Title: 5568261 Uroporphyrinogen decarboxylase, Aedes aegypti

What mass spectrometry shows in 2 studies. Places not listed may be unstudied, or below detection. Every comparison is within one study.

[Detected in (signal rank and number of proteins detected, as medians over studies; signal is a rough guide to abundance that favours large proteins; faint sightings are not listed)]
Aag-2 cells (Aedes aegypti with Chikungunya virus) | no. 440 of 1300 (1 study)
Aag-2 cells | no. 500 of 1400 (1 study)
embryo (Aedes aegypti with Wolbachia pipientis) | no. 520 of 1000 (1 study)
testis (Aedes aegypti with Wolbachia pipientis) | no. 980 of 2400 (1 study)